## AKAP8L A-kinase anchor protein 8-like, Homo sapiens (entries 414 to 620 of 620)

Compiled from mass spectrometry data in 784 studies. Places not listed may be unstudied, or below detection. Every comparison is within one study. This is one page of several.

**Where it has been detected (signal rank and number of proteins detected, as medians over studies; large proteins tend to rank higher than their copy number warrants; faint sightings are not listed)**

* PSN1 cells  no. 4100 of 8900 (1 study)
* HEK293A cells  no. 2900 of 4400 (1 study)
* HL-60 cells  no. 3300 of 5700 (3 studies, 3100 to 3400)
* ovarian tumor  no. 3800 of 7300 (3 studies, 3800 to 5400)
* SK-MEL-147 cells  no. 3900 of 8000 (1 study)
* MDA-MB-415 cells  no. 2800 of 4000 (1 study)
* AC16 cells  no. 3600 of 6500 (2 studies, 3100 to 4100)
* tonsil  no. 3100 of 5000 (1 study)
* HEL cells  no. 3300 of 5500 (1 study)
* ML-2 cells  no. 3400 of 5800 (1 study)
* HFF-1 cells (Homo sapiens with Human betaherpesvirus 5)  no. 3200 of 5100 (1 study)
* blood neutrophils  no. 3200 of 5000 (1 study)
* CD4+ CAR-T cells  no. 3200 of 5100 (1 study)
* liver sinusoidal endothelial cells  no. 3700 of 6800 (1 study)
* breast  no. 3400 of 5900 (1 study)
* H4 cells  no. 3200 of 5100 (1 study)
* HFF-1 cells  no. 3800 of 7200 (2 studies, 3500 to 4200)
* articular chondrocytes  no. 3800 of 7200 (1 study)
* differentiated neural progenitor cells  no. 3500 of 5900 (1 study)
* THP-1 cells (Homo sapiens with Semliki Forest virus)  no. 3200 of 4900 (1 study)
* OVCAR-3 cells  no. 4200 of 8700 (2 studies, 3800 to 4700)
* kidney  no. 3100 of 4500 (1 study)
* brain microvascular endothelial cells  no. 3700 of 6500 (2 studies, 3600 to 3800)
* skin organoid epidermis  no. 3900 of 7100 (1 study)
* SW1463 cells  no. 4300 of 8600 (1 study)
* MelJuSo cells  no. 3800 of 6700 (1 study)
* NCI-H23 cells  no. 3600 of 6100 (2 studies, 2000 to 5200)
* exocrine pancreas  no. 3800 of 6700 (1 study)
* OV81.2 cells  no. 3900 of 7200 (1 study)
* AGS cells  no. 3400 of 5300 (3 studies, 3300 to 3400)
* Panc 10.05 cells  no. 3500 of 5500 (1 study)
* SK-MEL-239 cells  no. 3200 of 4700 (1 study)
* tumor  no. 3700 of 6200 (1 study)
* pelvis  no. 3500 of 5400 (1 study)
* CaOV3 cells  no. 3300 of 5000 (1 study)
* TEX cells  no. 3900 of 6800 (1 study)
* KURAMOCHI cells  no. 3400 of 5100 (1 study)
* cholangiocytes  no. 4100 of 7500 (1 study)
* HPAC cells  no. 3800 of 6100 (1 study)
* colon  no. 3700 of 5800 (2 studies, 3000 to 4400)
* colon organoids  no. 4200 of 7500 (1 study)
* HUVEC-CS cells  no. 3800 of 5900 (1 study)
* 2-cell embryo  no. 3800 of 6100 (1 study)
* craniopharyngioma  no. 3600 of 5300 (1 study)
* SNU-387 cells  no. 3900 of 6300 (2 studies, 3100 to 4700)
* enteroids  no. 4000 of 6300 (1 study)
* prefrontal cortex  no. 4600 of 8500 (1 study)
* SD-1 cells  no. 3800 of 5700 (1 study)
* DU145 cells  no. 4000 of 6200 (2 studies, 3900 to 4000)
* blastocyst  no. 3900 of 5800 (1 study)
* skin fibroblasts  no. 3800 of 5700 (3 studies, 2200 to 3900)
* colorectal tumor  no. 5100 of 10000 (1 study)
* A549-ACE2 cells (Homo sapiens with Severe acute respiratory syndrome-related coronavirus)  no. 3900 of 5700 (1 study)
* liver  no. 4500 of 7500 (2 studies, 4400 to 4500)
* SKOV3-IP1 cells  no. 4200 of 6300 (1 study)
* pancreatic tumor  no. 4800 of 8200 (2 studies, 4400 to 5200)
* kidney tubulointerstitium  no. 4400 of 6800 (1 study)
* T24 cells  no. 4700 of 7700 (2 studies, 4000 to 5500)
* hepatic stellate cells  no. 4300 of 6400 (1 study)
* KCNR cells  no. 5000 of 8700 (1 study)
* intestinal organoid monolayers (Homo sapiens with microbial community)  no. 4300 of 6300 (1 study)
* placenta barrier model  no. 4600 of 7000 (1 study)
* AsPC-1 cells  no. 4500 of 6700 (1 study)
* IMR-90 cells  no. 4800 of 7500 (1 study)
* iPSC-derived macrophages  no. 5400 of 9100 (1 study)
* thoracic aorta  no. 4600 of 6800 (1 study)
* MAST109 cells  no. 5300 of 8700 (1 study)
* microglia  no. 4900 of 7200 (1 study)
* melanoma cells  no. 5000 of 7400 (1 study)
* Mast97 cells  no. 5800 of 8700 (1 study)

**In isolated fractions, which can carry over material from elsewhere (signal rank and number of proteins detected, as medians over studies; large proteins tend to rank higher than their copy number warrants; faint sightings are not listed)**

* HEK293 cells, polysome fractions 9-10  no. 380 of 2900 (1 study)
* H1299 cells, nuclear inclusions  no. 450 of 3300 (1 study)
* RPE1 cells, chromatin  no. 750 of 4600 (1 study)
* HCT116 cells, nucleus  no. 580 of 2700 (1 study)
* HEK293 cells, polysome fractions 11-20  no. 560 of 2300 (1 study)
* rhabdomyosarcoma cells, membranes  no. 850 of 4500 (1 study)
* HEK293F cells, nucleus  no. 960 of 5100 (1 study)
* naive pluripotent stem cells, chromatin  no. 1200 of 5600 (1 study)
* HEK293T cells, microsomes  no. 1300 of 6400 (1 study)
* HEK293 cells, chromatin  no. 1200 of 4500 (1 study)
* fibroblasts, nucleus  no. 1600 of 6600 (1 study)
* engineered vascular tissue, ECM-enriched extract (guanidine)  no. 1800 of 7800 (1 study)
* fibroblasts, nucleus (Homo sapiens with Murine respirovirus)  no. 1800 of 6600 (1 study)

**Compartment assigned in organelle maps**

* nucleus  NCI-H1568 cells, NCI-H1975 cells, NCI-H2009 cells, Flp-In 293 cells, U2OS cells, HEK293 cells, iNeurons
* nucleosol  HCC827 cells, MCF7 cells
* cytosol  iPSC-CMs, A549 cells

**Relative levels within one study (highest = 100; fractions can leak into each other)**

* bone cancer cell lines 100, haematopoietic and lymphoid cancer cell lines 86, prostate cancer cell lines 77, esophagus cancer cell lines 73, down to thyroid cancer cells 39
* HCC1143 cells 100, HCC1419 cells 62, MDA-MB-157 cells 61, SUM149PT cells 60, down to T47D cells 49
* HCC1937 cells 100, MDA-MB-453 cells 62, MDA-MB-231 cells 58, MDA-MB-468 cells 57, down to SUM185PE cells 47
* embryoid bodies 100, induced pluripotent stem cells 83, foreskin fibroblasts 48
* induced pluripotent stem cells 100, HT-29 cells 81, RKO cells 57
* RS4;11 cells cell surface 100, REH cells cell surface 93, BEL-1 cells cell surface 75, BV-173 cells cell surface 69, down to EBV B lymphoblastoid cells cell surface 43
* UT-7 cells 100, SET-2 cells 78, PL-21 cells 72, HEL92.1.7 cells 72, down to OCI-AML2 cells 23
* A375 cells 100, RPMI-7951 cells 91, G-361 cells 84, SK-MEL-3 cells 68, down to SH-4 cells 37
* PEER cells 100, COG-LL-355h cells 96, TMD5 cells 94, Kasumi-9 cells 93, down to MOLT-4 cells 16
* COR-L24 cells 100, KYSE-270 cells 92, SU.86.86 cells 63, TT cells 39
* HEK293T cells 100, Jurkat cells 96, CAL-33 cells 86, SK-N-AS cells 49
* HepG2 cells 100, HuH-6 cells 71, Huh7 cells 70, Hep3B cells 65, down to SNU-387 cells 19
* K562 cells 100, LPS141 cells 62, BLM cells 57, NCI-H1975 cells 57, down to SK-MEL-147 cells 30
* MIA PaCa-2 cells 100, PANC-1 cells 99, SW1990 cells 86, Panc 10.05 cells 56, down to AsPC-1 cells 32
* HepG2 cells 100, Huh-6 cells 71, Huh7 cells 70, Hep3B cells 65, down to SNU-387 cells 18
* fractions of HEK293T cells: microsomes 100, REEP5-positive ER membrane vesicles 53, whole 37

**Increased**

* human A549 cells; NS1 G184R vs NS1 G184 virus (dsRNA-binding mutant, F103/M106 background): 2.1× (n=6)
* surgically resected breast tissue from patients with triple-negative breast cancer; triple-negative breast tumor vs matched adjacent non-tumor tissue: 1.6× (n=9)
* human BT-549 breast cancer cells vs human MCF-10A breast epithelial cells; BT-549 triple-negative breast cancer cells vs non-tumorigenic MCF-10A cells: 2.3× (n=9)
* cultured human cells; covalent PIN1 inhibitor CL41 vs DMSO: 1.3× (n=2)
* normal human epidermal keratinocytes cultured from neonatal foreskin; Q-VD-OPh vs DMSO vehicle: 2.6× (n=3)
* laser-microdissected epithelial cells from human fallopian tube lesions and high-grade serous carcinoma; invasive carcinoma vs FOXJ1-negative epithelium: 1.9× (n=6)
* human HCT116 colorectal cancer cells; miR-497-5p mimic vs negative control mimic: 1.5× (n=3)
* urea-soluble insoluble fraction of human HEK293 cells transfected with huntingtin exon 1 constructs; Httex1 72Q vs Httex1 16Q: 13× (n=3)
* human HEK293 wild-type cells; hypoxia (1% O2, 1 week) vs normoxia (21% O2): 2.1× (n=3)
* human HEK293T cells; 15 µM BI8626 (24 h) vs DMSO vehicle: 1.7× (n=4)
* human hematopoietic stem cells cultured ex vivo; day 11 vs day 7 of culture: 2.1× (n=4)
* human HFF-1 foreskin fibroblasts; HCMV infection (48 h) vs mock, in wild-type cells: 1.7× (n=4)
* human HFF-1 foreskin fibroblasts; HCMV infection (72 h) vs mock, in wild-type cells: 1.8× (n=4)
* human HFF-1 foreskin fibroblasts; HCMV infection (48 h) vs mock, in ZAP knockout cells: 1.6× (n=4)
* human HFF-1 foreskin fibroblasts; HCMV infection (72 h) vs mock, in ZAP knockout cells: 1.9× (n=4)
* human HT-1080 fibrosarcoma cells; miR-940 overexpression vs control pre-miR transfection: 1.6× (n=4)
* proliferative early-passage human IMR90 lung fibroblasts; Inflachromene (5 days) vs untreated: 1.8× (n=3)
* human iPSC-derived cells carrying doxycycline-inducible NGN2, cultured feeder-free; day 7 of neuronal induction vs undifferentiated iPSCs: 1.5× (n=3)
* human NGN3-inducible iPSC-derived neurons (NGN3m line) differentiated in culture; day 3 vs day 0 of doxycycline-induced NGN3 differentiation: 2.7× (n=3)
* human NGN3-inducible iPSC-derived neurons (NGN3m line) differentiated in culture; day 5 vs day 0 of doxycycline-induced NGN3 differentiation: 1.7× (n=3)
* human Ff-I01 iPSCs differentiated into hepatocyte-like cells in 2D culture; day 4 of differentiation vs day 0 iPSCs: 1.3× (n=2)
* human Ff-I01 iPSCs differentiated into hepatocyte-like cells in 2D culture; day 7 of differentiation vs day 0 iPSCs: 2.2× (n=3)
* human Ff-I01 iPSCs differentiated into hepatocyte-like cells in 2D culture; day 9 of differentiation vs day 0 iPSCs: 1.8× (n=3)
* human Ff-I01 iPSCs differentiated into hepatocyte-like cells in 2D culture; day 11 of differentiation vs day 0 iPSCs: 1.4× (n=3)
* immortalized human KM155C25 skeletal muscle satellite cells; differentiation day 1 (24 h) vs proliferating myoblasts (day -1): 1.7× (n=3)
* immortalized human KM155C25 skeletal muscle satellite cells; differentiation day 2 (48 h) vs proliferating myoblasts (day -1): 1.4× (n=3)
* liver tissue from patients with hepatocellular carcinoma; hepatocellular carcinoma tumor vs adjacent non-tumor tissue: 2.4× (n=124)
* formalin-fixed paraffin-embedded liver tissue from patients with hepatocellular carcinoma; lymphocyte-rich hepatocellular carcinoma vs adjacent normal tissue: 2.1× (n=13)
* human LUHMES cells differentiated towards neurons in culture; day 15 of differentiation vs day 0, wild type: 2.4× (n=3)
* early-stage non-small cell lung cancer tumours; large cell neuroendocrine carcinoma vs adenocarcinoma: 1.5× (n=10)
* cytosolic fraction of human MB135 myoblasts with inducible PABPN1 Ala16; doxycycline-induced expanded PABPN1 (Ala16) vs vehicle: 1.8× (n=3)
* soluble nuclear fraction of human MB135 myoblasts with inducible PABPN1 Ala16; doxycycline-induced expanded PABPN1 (Ala16) vs vehicle: 1.8× (n=3)
* human MDA-MB-231 breast cancer cells vs human MCF-10A breast epithelial cells; MDA-MB-231 triple-negative breast cancer cells vs non-tumorigenic MCF-10A cells: 2.5× (n=9)
* human PaTu-8902 pancreatic cancer cells; 500 nM brequinar (7 days) vs DMSO: 1.4× (n=3)
* human PaTu-8902 pancreatic cancer cells; 5 uM brequinar (7 days) vs DMSO: 2.1× (n=3)
* human RD-ES Ewing sarcoma cells with doxycycline-inducible EWSR1-FLI1 shRNA; doxycycline-induced EWSR1-FLI1 knockdown vs untreated: 1.6× (n=3)
* human SH-SY5Y neuroblastoma cells; differentiated vs undifferentiated, wild type: 1.7× (n=3)
* human SH-SY5Y neuroblastoma cells; retinoic acid in 10% FBS for 6 days vs undifferentiated: 1.6× (n=3)
* human SH-SY5Y neuroblastoma cells; retinoic acid then retinoic acid plus TPA in 10% FBS for 6 days vs undifferentiated: 2.5× (n=3)
* human SH-SY5Y neuroblastoma cells; retinoic acid in 3% FBS for 6 days vs undifferentiated: 1.7× (n=3)
* human SH-SY5Y neuroblastoma cells; retinoic acid then retinoic acid plus TPA in 3% FBS for 6 days vs undifferentiated: 1.8× (n=3)
* human SKOV3-IP1 ovarian cancer cells; 500 nM decitabine vs untreated: 1.6× (n=3)
* human SW620 colorectal adenocarcinoma cells; Pladienolide B (1.5 nM, 48 h) vs untreated: 1.3× (n=3)
* human U251 glioblastoma cells under continuous temozolomide treatment; temozolomide for 6 days vs untreated: 1.7× (n=5)
* chromatin fraction of human U2OS cells; H2O2 (5 min) vs untreated: 1.7× (n=4)
* chromatin fraction of human U2OS cells; H2O2 (20 min) vs untreated: 1.8× (n=4)

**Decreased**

* human A549-ACE2 cells; DZNep vs vehicle, mock-infected: 1.6× (n=4)
* human ASC/TERT1 adipose-derived mesenchymal stem cells carrying an empty vector; osteogenic induction for 14 days vs growth medium (day 0), mock control cells: 1.9× (n=3)
* human ASC/TERT1 adipose-derived mesenchymal stem cells carrying a control shRNA vector; osteogenic induction for 14 days vs growth medium (day 0), control shRNA cells: 1.6× (n=3)
* primary B cells isolated from human peripheral blood and cultured; EBV infection (2 days) vs uninfected: 1.6× (n=3)
* primary B cells isolated from human peripheral blood and cultured; EBV infection (4 days) vs uninfected: 1.9× (n=3)
* primary B cells isolated from human peripheral blood and cultured; EBV infection (7 days) vs uninfected: 1.7× (n=3)
* primary B cells isolated from human peripheral blood and cultured; EBV infection (14 days) vs uninfected: 1.5× (n=3)
* primary B cells isolated from human peripheral blood and cultured; EBV infection (28 days) vs uninfected: 1.6× (n=3)
* human iPSC-derived NGN2-induced glial-free excitatory neurons (igNeurons) differentiated from iPSCs; day 40 neurons vs undifferentiated iPSCs: 2.3× (n=3)
* human KOLF2.1J iPSCs differentiated into neurons in culture; day 21 of neuronal differentiation vs undifferentiated iPSCs: 1.6× (n=5)
* human KOLF2.1J iPSCs differentiated into neurons in culture; day 28 of neuronal differentiation vs undifferentiated iPSCs: 1.7× (n=5)
* NP-40-soluble proteins of human K562 cells; heat shock (0 h recovery) vs mock shock: 1.5× (n=3)
* NP-40-soluble proteins of human K562 cells; heat shock (1 h recovery) vs mock shock: 1.5× (n=3)
* NP-40-soluble proteins of human K562 cells; heat shock (2 h recovery) vs mock shock: 1.6× (n=3)
* NP-40-soluble proteins of human K562 cells; heat shock (3 h recovery) vs mock shock: 1.4× (n=3)
* lysosomes isolated by Lyso-IP from human K562 CRISPRi cells (total lysosomal extract); ATP6V1E1 knockdown vs non-targeting control: 2.4× (n=3)
* human MDA-MB-231 breast cancer cells; palbociclib (7 days) vs DMSO, in serum-containing medium: 1.5× (n=2)
* human MDA-MB-231 breast cancer cells; palbociclib (7 days) vs DMSO, serum-free medium for the last 24 h: 1.3× (n=3)
* human ReNcell neural stem cells differentiated into neurons; day 18 vs day 0 of neuronal induction, 3D culture: 1.7× (n=2)
* human RPE1 cells arrested in G1 with palbociclib; palbociclib alone (enlarged) vs palbociclib plus Torin1 for 6 days: 1.4× (n=3)
* DNA-cross-linked proteins purified (PxP) from human RPE1 cells; 6 h recovery vs no recovery after 1.75 mM formaldehyde, wild type: 5.1× (n=3)
* human THP-1 cells; Semliki Forest virus infection vs mock: 1.7× (n=4)

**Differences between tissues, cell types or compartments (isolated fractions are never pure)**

* Homo sapiens; primary adipocytes vs stromal vascular fraction: 4.6× higher (n=7)
* Homo sapiens CD4+ T cells; nucleus vs cytosol, resting cells: 1.9× higher (n=3)
* Homo sapiens cultured cells; nucleus vs cytoplasm in mock-infected cells: 7.4× higher (n=4)
* Homo sapiens; fibroblasts vs iPSCs: 1.6× lower (n=3)
* Homo sapiens; foreskin fibroblasts vs HS980 embryonic stem cells: 1.6× lower (n=3)
* Homo sapiens foreskin fibroblasts; nuclear vs cytoplasmic fraction, mock-infected: 3.7× higher (n=3)
* Homo sapiens; HCT116 vs HCT15 cells, both with BSA vehicle: 1.6× higher (n=6)
* Homo sapiens HEK293F cells; nuclear fraction vs cytoplasmic fraction: 22× higher (n=4)
* human HEK293T cells expressing cleavable epitope-tagged REEP5; microsomes vs cell lysate: 2.1× higher (n=3)
* human HEK293T cells expressing cleavable epitope-tagged SEC61b; microsomes vs cell lysate: 1.9× higher (n=3)
* Homo sapiens; HepG2 cells vs PH5CH hepatocytes: 1.7× higher (n=3)
* Homo sapiens; HUVECs vs iPSCs: 2.1× lower (n=3)
* Homo sapiens iPSC-derived cortical neurons; neurites vs somata, wild-type ZNF804A: 2.1× lower (n=5)
* Homo sapiens; KURAMOCHI vs OVSAHO cells: 1.8× lower (n=6)
* Homo sapiens; RKO cells vs iPSCs: 1.7× lower (n=3)
* Homo sapiens cell surface; RS4;11 B-ALL cells vs EBV B lymphoblastoid cells: 2.2× higher (n=3)
* Homo sapiens; SCC-25 cells vs HSC-6 cells: 2.4× lower (n=3)

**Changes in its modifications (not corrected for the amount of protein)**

* K257 acetylation (Q9ULX6): human JJN3 multiple myeloma cells; KANSL2 knockout vs wild type: 1.4× higher (n=4)
* K344 acetylation (Q9ULX6): human HAP1 cells; MS-275 (3 µM, 24 h) vs untreated: 1.5× lower (n=3)
* K344 acetylation (Q9ULX6): human HAP1 cells; HDAC3 knockout with catalytically inactive HDAC3 vs wild type: 2.6× higher (n=3)
* K349 acetylation (Q9ULX6): human HAP1 cells; HDAC3 knockout with catalytically inactive HDAC3 vs wild type: 2.2× higher (n=3)
* K395 acetylation (Q9ULX6): human HAP1 cells; HDAC3 knockout with catalytically inactive HDAC3 vs wild type: 1.9× higher (n=3)
* K423 acetylation (Q9ULX6): human HAP1 cells; HDAC3 knockout with catalytically inactive HDAC3 vs wild type: 1.4× higher (n=3)
* K439 acetylation (Q9ULX6): human HAP1 cells; HDAC3 knockout with catalytically inactive HDAC3 vs wild type: 1.4× higher (n=3)
* S283 phosphorylation (Q9ULX6): human NCI-H358 lung cancer cells; MRTX1257 (24 h) vs DMSO: 1.3× higher (n=4)
* S283 phosphorylation (Q9ULX6): human retinal pigment epithelial cells; okadaic acid vs untreated: 1.4× lower (n=3)
* S283 phosphorylation (Q9ULX6): human pluripotent stem cells differentiating into cerebral organoids; 4 days vs 0 min of differentiation: 1.6× higher (n=4)
* S283 phosphorylation (Q9ULX6): human pluripotent stem cells differentiating into cerebral organoids; 8 days vs 0 min of differentiation: 1.7× higher (n=4)
* S283 phosphorylation (Q9ULX6): human SW837 colorectal cancer cells; MRTX1257 (72 h) vs DMSO: 1.7× lower (n=4)
* S326 phosphorylation (Q9ULX6): human PANC-1 pancreatic carcinoma cells; vvDD-IL2 vaccinia virus infection vs mock: 1.4× lower (n=4)
* S326 phosphorylation (Q9ULX6): human pluripotent stem cells differentiating into cerebral organoids; 4 days vs 0 min of differentiation: 1.9× higher (n=4)
* S552 phosphorylation (Q9ULX6): human MIA PaCa-2 pancreatic cancer cells; MRTX1257 (24 h) vs DMSO: 1.5× higher (n=4)
* S552 phosphorylation (Q9ULX6): human OVCAR5 ovarian cancer cells; cisplatin for 24 h vs untreated, V5-CT45 cells: 1.6× lower (n=4)
* S552 phosphorylation (Q9ULX6): human pluripotent stem cells differentiating into cerebral organoids; 4 days vs 0 min of differentiation: 1.9× higher (n=4)
* S552 phosphorylation (Q9ULX6): human pluripotent stem cells differentiating into cerebral organoids; 8 days vs 0 min of differentiation: 1.8× higher (n=4)
* S552 phosphorylation (Q9ULX6): human SU-DHL-4 cells; additional 10% serum (10 min) vs untreated: 8.5× higher (n=4)
* T467 phosphorylation (Q9ULX6): human RPE-1 retinal pigment epithelial cells; kinase-dead DYRK1A(K188R)-SFB vs wild-type DYRK1A-SFB overexpression: 1.7× lower (n=4)